Insulin-2 (Ins2) in Mus musculus

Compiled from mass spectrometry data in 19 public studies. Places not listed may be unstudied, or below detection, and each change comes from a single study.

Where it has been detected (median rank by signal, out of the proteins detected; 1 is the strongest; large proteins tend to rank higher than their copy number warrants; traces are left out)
pancreatic beta cells	rank 1 of 2700 (2 studies)
MIN6 cells	rank 18 of 5600 (2 studies, 1 to 34)
pancreatic islets	rank 54 of 4100 (8 studies, middle half 1 to 150)
pancreas	rank 1400 of 4800 (4 studies, 1 to 2500)

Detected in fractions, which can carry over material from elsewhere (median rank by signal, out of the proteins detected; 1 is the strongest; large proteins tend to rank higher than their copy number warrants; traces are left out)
pancreatic islets, culture medium	rank 1 of 110 (1 study)
MIN6 cells, extracellular vesicles	rank 5 of 1100 (1 study)
pancreas, peptide fraction (molecular weight cut-off filtrate)	rank 4 of 510 (1 study)
pancreatic islets, dense core granules	rank 1 of 24 (1 study)
pancreatic islets, crinosomes	rank 2 of 40 (1 study)
MIN6 cells, culture medium	rank 21 of 1100 (1 study)

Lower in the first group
Tmed6 knockdown vs control [mouse MIN6 pancreatic beta-cells]: 1.5x (n=4)
beta-cell Atg7 knockout vs littermate control [islets of Langerhans from young adult mice]: 1.4x (n=3)